**sagb (S-antigen) in Danio rerio**

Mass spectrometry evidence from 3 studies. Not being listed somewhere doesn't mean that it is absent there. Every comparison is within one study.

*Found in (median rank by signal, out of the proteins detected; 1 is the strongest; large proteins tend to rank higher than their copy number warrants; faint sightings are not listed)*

- eye  rank 340 of 1700 (2 studies, 330 to 350)
- larva  rank 1300 of 6000 (1 study)

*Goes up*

- whole eyes of adult zebrafish; bbs1 knockout vs wild type: 2× (n=4)